**At4g39840, Cell wall integrity/stress response component-like protein, Arabidopsis thaliana [AT4G39840]**

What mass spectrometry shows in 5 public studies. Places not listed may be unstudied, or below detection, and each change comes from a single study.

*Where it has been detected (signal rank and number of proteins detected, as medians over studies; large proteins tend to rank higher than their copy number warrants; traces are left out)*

  cultured cells — no. 1900 of 5100 (2 studies, 1500 to 2300)
  whole plant — no. 6000 of 10000 (1 study)

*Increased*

  imbibed (48 h) vs after-ripened seeds, monosomal fraction, in seeds of Arabidopsis thaliana accession Col-0: 3.3× (n=3)
  imbibed (48 h) vs freshly harvested seeds, polysomal fraction, in seeds of Arabidopsis thaliana accession Col-0: 10× (n=3)
  snap33-1 mutant vs wild type, in 12-day-old Arabidopsis thaliana seedlings: 1.6× (n=3)

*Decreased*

  imbibed (48 h) vs after-ripened seeds, monosomal fraction, in seeds of Arabidopsis thaliana accession Cvi-0: quantified only in Cvi AR mono (n=3)